Title: RHTO_00592 (Uncharacterized protein), Rhodotorula toruloides

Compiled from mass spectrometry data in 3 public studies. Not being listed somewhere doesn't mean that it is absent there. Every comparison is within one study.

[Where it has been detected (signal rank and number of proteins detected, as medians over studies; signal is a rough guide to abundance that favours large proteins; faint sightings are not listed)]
cultured cells: rank 430 of 2800 (3 studies, 400 to 470)

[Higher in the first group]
120 h stationary phase vs 48 h exponential phase [Rhodotorula toruloides cells grown on xylose in batch bioreactors]: 2.5× (n=3)
168 h late stationary phase vs 48 h exponential phase [Rhodotorula toruloides cells grown on xylose in batch bioreactors]: 2.9× (n=3)